## DML1 Note:Similar to DML1 Protein DML1 (Yarrowia lipolytica (strain CLIB 122 / E 150)), Yarrowia lipolytica

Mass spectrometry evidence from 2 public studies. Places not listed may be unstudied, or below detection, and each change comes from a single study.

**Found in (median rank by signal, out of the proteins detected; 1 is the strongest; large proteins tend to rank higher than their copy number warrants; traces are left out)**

* cultured cells; no. 2100 of 4300 (2 studies, 1400 to 2700)

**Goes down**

* Yarrowia lipolytica W29 cells in a time-course culture | 29 h vs 8 h | 1.4x (n=2)
* Yarrowia lipolytica W29 cells in a time-course culture | 50 h vs 8 h | 1.8x (n=3)